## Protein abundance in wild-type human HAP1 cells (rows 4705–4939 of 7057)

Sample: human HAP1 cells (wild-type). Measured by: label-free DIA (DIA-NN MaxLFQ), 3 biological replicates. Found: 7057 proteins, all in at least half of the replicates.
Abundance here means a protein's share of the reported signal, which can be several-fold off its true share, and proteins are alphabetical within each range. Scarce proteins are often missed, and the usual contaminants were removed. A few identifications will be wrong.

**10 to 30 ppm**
{"gene": "ABHD5", "description": "1-acylglycerol-3-phosphate O-acyltransferase ABHD5"}
{"gene": "ABR", "description": "Active breakpoint cluster region-related protein"}
{"gene": "ACD", "description": "Adrenocortical dysplasia protein homolog"}
{"gene": "ALG6", "description": "Dolichyl pyrophosphate Man9GlcNAc2 alpha-1,3-glucosyltransferase"}
{"gene": "ARFIP1", "description": "Arfaptin-1"}
{"gene": "ARHGEF18", "description": "Rho guanine nucleotide exchange factor 18"}
{"gene": "ARHGEF7", "description": "Rho guanine nucleotide exchange factor 7"}
{"gene": "ARIH2", "description": "E3 ubiquitin-protein ligase ARIH2"}
{"gene": "ARSA", "description": "Arylsulfatase A"}
{"gene": "ATG101", "description": "Autophagy-related protein 101"}
{"gene": "BAG4", "description": "BAG family molecular chaperone regulator 4"}
{"gene": "BCL7A/BCL7B", "description": "B-cell CLL/lymphoma 7 protein family member A"}
{"gene": "BOD1", "description": "Biorientation of chromosomes in cell division protein 1"}
{"gene": "BRWD3", "description": "Bromodomain and WD repeat-containing protein 3"}
{"gene": "C1GALT1", "description": "Glycoprotein-N-acetylgalactosamine 3-beta-galactosyltransferase 1"}
{"gene": "CAP2", "description": "Adenylyl cyclase-associated protein 2"}
{"gene": "CARMIL1", "description": "F-actin-uncapping protein LRRC16A"}
{"gene": "CCDC12", "description": "Coiled-coil domain-containing protein 12"}
{"gene": "CDCA3", "description": "Cell division cycle-associated protein 3"}
{"gene": "CDK12", "description": "Cyclin-dependent kinase 12"}
{"gene": "CDK5RAP2", "description": "CDK5 regulatory subunit-associated protein 2"}
{"gene": "CENPQ", "description": "Centromere protein Q"}
{"gene": "CEP44", "description": "Centrosomal protein of 44 kDa"}
{"gene": "CEP55", "description": "Centrosomal protein of 55 kDa"}
{"gene": "CEP78", "description": "Centrosomal protein of 78 kDa"}
{"gene": "CERS4", "description": "Ceramide synthase 4"}
{"gene": "CERS6", "description": "Ceramide synthase 6"}
{"gene": "CHCHD6", "description": "MICOS complex subunit MIC25"}
{"gene": "CHCHD7", "description": "Coiled-coil-helix-coiled-coil-helix domain-containing protein 7"}
{"gene": "CHEK2", "description": "Serine/threonine-protein kinase Chk2"}
{"gene": "CHMP6", "description": "Charged multivesicular body protein 6"}
{"gene": "CHTF18", "description": "Chromosome transmission fidelity protein 18 homolog"}
{"gene": "COL5A2", "description": "Collagen alpha-2(V) chain"}
{"gene": "COMMD4", "description": "COMM domain-containing protein 4"}
{"gene": "CORO2A", "description": "Coronin-2A"}
{"gene": "CRB2", "description": "Protein crumbs homolog 2"}
{"gene": "CRLF1", "description": "Cytokine receptor-like factor 1"}
{"gene": "CRLF3", "description": "Cytokine receptor-like factor 3"}
{"gene": "CRYZL1", "description": "Quinone oxidoreductase-like protein 1"}
{"gene": "D2HGDH", "description": "D-2-hydroxyglutarate dehydrogenase, mitochondrial"}
{"gene": "DDB2", "description": "DNA damage-binding protein 2"}
{"gene": "DDX55", "description": "ATP-dependent RNA helicase DDX55"}
{"gene": "DENND4B", "description": "DENN domain-containing protein 4B"}
{"gene": "DERL2", "description": "Derlin-2"}
{"gene": "DHRS13", "description": "Dehydrogenase/reductase SDR family member 13"}
{"gene": "DMAC2", "description": "Distal membrane-arm assembly complex protein 2"}
{"gene": "DNMT3B", "description": "DNA (cytosine-5)-methyltransferase 3B"}
{"gene": "DSCC1", "description": "Sister chromatid cohesion protein DCC1"}
{"gene": "DUSP11", "description": "RNA/RNP complex-1-interacting phosphatase"}
{"gene": "DYNC2H1", "description": "Cytoplasmic dynein 2 heavy chain 1"}
{"gene": "EIF4ENIF1", "description": "Eukaryotic translation initiation factor 4E transporter"}
{"gene": "EMSY", "description": "BRCA2-interacting transcriptional repressor EMSY"}
{"gene": "EOGT", "description": "EGF domain-specific O-linked N-acetylglucosamine transferase"}
{"gene": "EPC2", "description": "Enhancer of polycomb homolog 2"}
{"gene": "FAM120C", "description": "Constitutive coactivator of PPAR-gamma-like protein 2"}
{"gene": "FAM169A", "description": "Soluble lamin-associated protein of 75 kDa"}
{"gene": "FAM20B", "description": "Glycosaminoglycan xylosylkinase"}
{"gene": "FAM210A", "description": "Protein FAM210A"}
{"gene": "FAM76A", "description": "Protein FAM76A"}
{"gene": "FBRS", "description": "Probable fibrosin-1"}
{"gene": "FIGNL1", "description": "Fidgetin-like protein 1"}
{"gene": "FN1", "description": "Fibronectin"}
{"gene": "FNTA", "description": "Protein farnesyltransferase/geranylgeranyltransferase type-1 subunit alpha"}
{"gene": "FOXJ3", "description": "Forkhead box protein J3"}
{"gene": "FRA10AC1", "description": "Protein FRA10AC1"}
{"gene": "FSTL1", "description": "Follistatin-related protein 1"}
{"gene": "GALK2", "description": "N-acetylgalactosamine kinase"}
{"gene": "GALNT11", "description": "Polypeptide N-acetylgalactosaminyltransferase 11"}
{"gene": "GAN", "description": "Gigaxonin"}
{"gene": "GATD1", "description": "Glutamine amidotransferase-like class 1 domain-containing protein 1"}
{"gene": "GBA2", "description": "Non-lysosomal glucosylceramidase"}
{"gene": "GBE1", "description": "1,4-alpha-glucan-branching enzyme"}
{"gene": "GGCT", "description": "Gamma-glutamylcyclotransferase"}
{"gene": "GLCCI1", "description": "Glucocorticoid-induced transcript 1 protein"}
{"gene": "GLUD2", "description": "Glutamate dehydrogenase 2, mitochondrial"}
{"gene": "GOLGA7", "description": "Golgin subfamily A member 7"}
{"gene": "GOPC", "description": "Golgi-associated PDZ and coiled-coil motif-containing protein"}
{"gene": "GPAT4", "description": "Glycerol-3-phosphate acyltransferase 4"}
{"gene": "GRIPAP1", "description": "GRIP1-associated protein 1"}
{"gene": "GTF2E2", "description": "Transcription initiation factor IIE subunit beta"}
{"gene": "GTF2H1", "description": "General transcription factor IIH subunit 1"}
{"gene": "HAUS4", "description": "HAUS augmin-like complex subunit 4"}
{"gene": "HDHD3", "description": "Haloacid dehalogenase-like hydrolase domain-containing protein 3"}
{"gene": "HEG1", "description": "Protein HEG homolog 1"}
{"gene": "INTS15", "description": "Integrator complex subunit 15"}
{"gene": "IQGAP2", "description": "Ras GTPase-activating-like protein IQGAP2"}
{"gene": "IRF3", "description": "Interferon regulatory factor 3"}
{"gene": "ITGA7", "description": "Integrin alpha-7"}
{"gene": "ITPKA", "description": "Inositol-trisphosphate 3-kinase A"}
{"gene": "JUND", "description": "Transcription factor JunD"}
{"gene": "KANK2", "description": "KN motif and ankyrin repeat domain-containing protein 2"}
{"gene": "KANSL1", "description": "KAT8 regulatory NSL complex subunit 1"}
{"gene": "KDM5A", "description": "Lysine-specific demethylase 5A"}
{"gene": "KIF16B", "description": "Kinesin-like protein KIF16B"}
{"gene": "KIF18B", "description": "Kinesin-like protein KIF18B"}
{"gene": "KIF5C", "description": "Kinesin heavy chain isoform 5C"}
{"gene": "KLF5", "description": "Krueppel-like factor 5"}
{"gene": "KMT2B", "description": "Histone-lysine N-methyltransferase 2B"}
{"gene": "KMT2C", "description": "Histone-lysine N-methyltransferase 2C"}
{"gene": "L3MBTL3", "description": "Lethal(3)malignant brain tumor-like protein 3"}
{"gene": "LAMB2", "description": "Laminin subunit beta-2"}
{"gene": "LIG4", "description": "DNA ligase 4"}
{"gene": "LRFN1", "description": "Leucine-rich repeat and fibronectin type III domain-containing protein 1"}
{"gene": "MCM10", "description": "Protein MCM10 homolog"}
{"gene": "MED8", "description": "Mediator of RNA polymerase II transcription subunit 8"}
{"gene": "MEST", "description": "Mesoderm-specific transcript homolog protein"}
{"gene": "METTL16", "description": "RNA N(6)-adenosine-methyltransferase METTL16"}
{"gene": "MICA", "description": "MHC class I polypeptide-related sequence A"}
{"gene": "MICAL3", "description": "[F-actin]-monooxygenase MICAL3"}
{"gene": "MICALL1", "description": "MICAL-like protein 1"}
{"gene": "MIEF1", "description": "Mitochondrial dynamics protein MIEF1"}
{"gene": "MIS18BP1", "description": "Mis18-binding protein 1"}
{"gene": "MLST8", "description": "Target of rapamycin complex subunit LST8"}
{"gene": "MMADHC", "description": "Cobalamin trafficking protein CblD"}
{"gene": "MOCS3", "description": "Adenylyltransferase and sulfurtransferase MOCS3"}
{"gene": "MRM2", "description": "rRNA methyltransferase 2, mitochondrial"}
{"gene": "MTCL2", "description": "Microtubule cross-linking factor 2"}
{"gene": "MYSM1", "description": "Deubiquitinase MYSM1"}
{"gene": "NDE1", "description": "Nuclear distribution protein nudE homolog 1"}
{"gene": "NFATC2IP", "description": "NFATC2-interacting protein"}
{"gene": "NFRKB", "description": "Nuclear factor related to kappa-B-binding protein"}
{"gene": "NFYA", "description": "Nuclear transcription factor Y subunit alpha"}
{"gene": "NISCH", "description": "Nischarin"}
{"gene": "NKTR", "description": "NK-tumor recognition protein"}
{"gene": "NMD3", "description": "60S ribosomal export protein NMD3"}
{"gene": "NOVA1", "description": "RNA-binding protein Nova-1"}
{"gene": "NPAT", "description": "Protein NPAT"}
{"gene": "NPTX1", "description": "Neuronal pentraxin-1"}
{"gene": "NUBP1", "description": "Cytosolic Fe-S cluster assembly factor NUBP1"}
{"gene": "NUBPL", "description": "Iron-sulfur cluster transfer protein NUBPL"}
{"gene": "ODR4", "description": "Protein odr-4 homolog"}
{"gene": "OTUD7B", "description": "OTU domain-containing protein 7B"}
{"gene": "OXNAD1", "description": "Oxidoreductase NAD-binding domain-containing protein 1"}
{"gene": "PARG", "description": "Poly(ADP-ribose) glycohydrolase"}
{"gene": "PAXX", "description": "Protein PAXX"}
{"gene": "PCDHB5", "description": "Protocadherin beta-5"}
{"gene": "PDK1", "description": "[Pyruvate dehydrogenase (acetyl-transferring)] kinase isozyme 1, mitochondrial"}
{"gene": "PDPK1", "description": "3-phosphoinositide-dependent protein kinase 1"}
{"gene": "PEX16", "description": "Peroxisomal membrane protein PEX16"}
{"gene": "PHKG2", "description": "Phosphorylase b kinase gamma catalytic chain, liver/testis isoform"}
{"gene": "PIMREG", "description": "Protein PIMREG"}
{"gene": "PIP4K2A", "description": "Phosphatidylinositol 5-phosphate 4-kinase type-2 alpha"}
{"gene": "PLPP6", "description": "Polyisoprenoid diphosphate/phosphate phosphohydrolase PLPP6"}
{"gene": "PMM2", "description": "Phosphomannomutase 2"}
{"gene": "PNPO", "description": "Pyridoxine-5'-phosphate oxidase"}
{"gene": "POMP", "description": "Proteasome maturation protein"}
{"gene": "POP4", "description": "Ribonuclease P protein subunit p29"}
{"gene": "POSTN", "description": "Periostin"}
{"gene": "PPFIBP1", "description": "Liprin-beta-1"}
{"gene": "PPIP5K2", "description": "Inositol hexakisphosphate and diphosphoinositol-pentakisphosphate kinase 2"}
{"gene": "PRCC", "description": "Proline-rich protein PRCC"}
{"gene": "PREPL", "description": "Prolyl endopeptidase-like"}
{"gene": "PRKD2", "description": "Serine/threonine-protein kinase D2"}
{"gene": "PRKD3/PRKD1/PRKD2", "description": "Serine/threonine-protein kinase D3"}
{"gene": "PRPF18", "description": "Pre-mRNA-splicing factor 18"}
{"gene": "PRXL2A", "description": "Peroxiredoxin-like 2A"}
{"gene": "PTP4A2", "description": "Protein tyrosine phosphatase type IVA 2"}
{"gene": "PTPRJ", "description": "Receptor-type tyrosine-protein phosphatase eta"}
{"gene": "Q6ZSR9", "description": "Uncharacterized protein FLJ45252"}
{"gene": "RAB29", "description": "Ras-related protein Rab-7L1"}
{"gene": "RAB34", "description": "Ras-related protein Rab-34"}
{"gene": "RABAC1", "description": "Prenylated Rab acceptor protein 1"}
{"gene": "RALB", "description": "Ras-related protein Ral-B"}
{"gene": "RALBP1", "description": "RalA-binding protein 1"}
{"gene": "RASA3", "description": "Ras GTPase-activating protein 3"}
{"gene": "RBIS", "description": "Ribosomal biogenesis factor"}
{"gene": "RERE", "description": "Arginine-glutamic acid dipeptide repeats protein"}
{"gene": "RHOF", "description": "Rho-related GTP-binding protein RhoF"}
{"gene": "RMI2", "description": "RecQ-mediated genome instability protein 2"}
{"gene": "RNASEH1", "description": "Ribonuclease H1"}
{"gene": "RNF113A", "description": "E3 ubiquitin-protein ligase RNF113A"}
{"gene": "RNF169", "description": "E3 ubiquitin-protein ligase RNF169"}
{"gene": "RNF181", "description": "E3 ubiquitin-protein ligase RNF181"}
{"gene": "RNF7", "description": "RING-box protein 2"}
{"gene": "RWDD4", "description": "RWD domain-containing protein 4"}
{"gene": "S100A13", "description": "Protein S100-A13"}
{"gene": "SDR39U1", "description": "Epimerase family protein SDR39U1"}
{"gene": "SERF2", "description": "Small EDRK-rich factor 2"}
{"gene": "SFXN3", "description": "Sideroflexin-3"}
{"gene": "SGCE", "description": "Epsilon-sarcoglycan"}
{"gene": "SH3GLB1", "description": "Endophilin-B1"}
{"gene": "SHPRH", "description": "E3 ubiquitin-protein ligase SHPRH"}
{"gene": "SHQ1", "description": "Protein SHQ1 homolog"}
{"gene": "SIKE1", "description": "Suppressor of IKBKE 1"}
{"gene": "SIRT3", "description": "NAD-dependent protein deacetylase sirtuin-3, mitochondrial"}
{"gene": "SKI", "description": "Ski oncogene"}
{"gene": "SLC12A7", "description": "Solute carrier family 12 member 7"}
{"gene": "SLC25A33", "description": "Solute carrier family 25 member 33"}
{"gene": "SLC26A6", "description": "Solute carrier family 26 member 6"}
{"gene": "SLC35E1", "description": "Solute carrier family 35 member E1"}
{"gene": "SLC4A11", "description": "Solute carrier family 4 member 11"}
{"gene": "SLC7A6OS", "description": "Probable RNA polymerase II nuclear localization protein SLC7A6OS"}
{"gene": "SLC9A6", "description": "Sodium/hydrogen exchanger 6"}
{"gene": "SMAD1/SMAD5", "description": "Mothers against decapentaplegic homolog 1"}
{"gene": "SMAD3", "description": "Mothers against decapentaplegic homolog 3"}
{"gene": "SNRNP35", "description": "U11/U12 small nuclear ribonucleoprotein 35 kDa protein"}
{"gene": "SNX30", "description": "Sorting nexin-30"}
{"gene": "SNX9", "description": "Sorting nexin-9"}
{"gene": "SPAG7", "description": "Sperm-associated antigen 7"}
{"gene": "SPIN1", "description": "Spindlin-1"}
{"gene": "STARD9", "description": "StAR-related lipid transfer protein 9"}
{"gene": "STAT5B", "description": "Signal transducer and activator of transcription 5B"}
{"gene": "STRIP1", "description": "Striatin-interacting protein 1"}
{"gene": "SURF2", "description": "Surfeit locus protein 2"}
{"gene": "SYDE1", "description": "Rho GTPase-activating protein SYDE1"}
{"gene": "TAB1", "description": "TGF-beta-activated kinase 1 and MAP3K7-binding protein 1"}
{"gene": "TAF3", "description": "Transcription initiation factor TFIID subunit 3"}
{"gene": "TAF5L", "description": "TAF5-like RNA polymerase II p300/CBP-associated factor-associated factor 65 kDa subunit 5L"}
{"gene": "TBP", "description": "TATA-box-binding protein"}
{"gene": "TERF2", "description": "Telomeric repeat-binding factor 2"}
{"gene": "TICRR", "description": "Treslin"}
{"gene": "TMEM161A", "description": "Transmembrane protein 161A"}
{"gene": "TMEM237", "description": "Transmembrane protein 237"}
{"gene": "TRAF2", "description": "TNF receptor-associated factor 2"}
{"gene": "TRAFD1", "description": "TRAF-type zinc finger domain-containing protein 1"}
{"gene": "TRIM71", "description": "E3 ubiquitin-protein ligase TRIM71"}
{"gene": "TRIP11", "description": "Thyroid receptor-interacting protein 11"}
{"gene": "TRMU", "description": "Mitochondrial tRNA-specific 2-thiouridylase 1"}
{"gene": "UBAC1", "description": "Ubiquitin-associated domain-containing protein 1"}
{"gene": "UBE2J2", "description": "Ubiquitin-conjugating enzyme E2 J2"}
{"gene": "UBE2Z", "description": "Ubiquitin-conjugating enzyme E2 Z"}
{"gene": "UBR1", "description": "E3 ubiquitin-protein ligase UBR1"}
{"gene": "UGGT2", "description": "UDP-glucose:glycoprotein glucosyltransferase 2"}
{"gene": "USP15", "description": "Ubiquitin carboxyl-terminal hydrolase 15"}
{"gene": "USP33", "description": "Ubiquitin carboxyl-terminal hydrolase 33"}
{"gene": "VPS11", "description": "Vacuolar protein sorting-associated protein 11 homolog"}
{"gene": "VTI1A", "description": "Vesicle transport through interaction with t-SNAREs homolog 1A"}
{"gene": "WASHC2A/WASHC2C", "description": "WASH complex subunit 2A"}
{"gene": "WDCP", "description": "WD repeat and coiled-coil-containing protein"}
{"gene": "WDR45B", "description": "WD repeat domain phosphoinositide-interacting protein 3"}
{"gene": "ZEB2", "description": "Zinc finger E-box-binding homeobox 2"}
{"gene": "ZNF362", "description": "Zinc finger protein 362"}
{"gene": "ZNF462", "description": "Zinc finger protein 462"}
{"gene": "ZNF512B", "description": "Zinc finger protein 512B"}
{"gene": "ZNF830", "description": "Zinc finger protein 830"}